## ACTN4 (Uncharacterized protein), Cavia porcellus [A0A286XH11]

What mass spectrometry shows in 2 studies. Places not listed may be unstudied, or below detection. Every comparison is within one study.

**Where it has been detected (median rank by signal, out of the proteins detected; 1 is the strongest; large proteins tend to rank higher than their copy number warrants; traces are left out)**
  choroid — rank 20 of 6700 (1 study)
  sclera — rank 36 of 6100 (1 study)
  cochlea — rank 19 of 1300 (1 study)
  retina — rank 82 of 6600 (1 study)